Title: efhd-1 EF HanD calcium binding protein in Caenorhabditis elegans

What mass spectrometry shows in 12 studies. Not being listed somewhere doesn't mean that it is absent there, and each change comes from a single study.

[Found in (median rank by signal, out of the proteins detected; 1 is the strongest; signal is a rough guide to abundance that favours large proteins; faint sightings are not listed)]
young adult [rank 2800 of 5400 (1 study)]
whole organism [rank 2600 of 3800 (5 studies, 290 to 3300)]
whole animal [rank 2800 of 4300 (1 study)]

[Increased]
whole L1 larvae of Caenorhabditis elegans (wild type N2); UV-B (60 mJ/cm2, 6 h) vs mock treatment: 1.6-fold (n=5)
insoluble protein aggregates from Caenorhabditis elegans; day 6 vs day 0, wild type: quantified only in wt D6 (n=3)
whole Caenorhabditis elegans worms; ufd-3 mutant vs wild type: 1.6-fold (n=3)
whole adult C. elegans worms; day 5 vs day 1 of adulthood, wild type: 2.2-fold (n=4)
whole adult C. elegans worms; daf-2(e1370) vs wild type, both at day 15 of adulthood: 1.9-fold (n=4)
whole adult Caenorhabditis elegans worms fed E. coli HT115; adult day 12 vs adult day 2, both control RNAi: 2.3-fold (n=5)

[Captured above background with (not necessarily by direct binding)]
streptavidin pull-downs of biotinylated proteins from whole Caenorhabditis elegans animals; DAF-16::TurboID pull-down vs control line pull-down, wild-type background: quantified only in DAF-16 wild type (n=3)
streptavidin pull-downs of biotinylated proteins from whole Caenorhabditis elegans animals; DAF-16::TurboID pull-down in daf-2(e1370) vs control line pull-down: quantified only in DAF-16 daf-2 (n=3)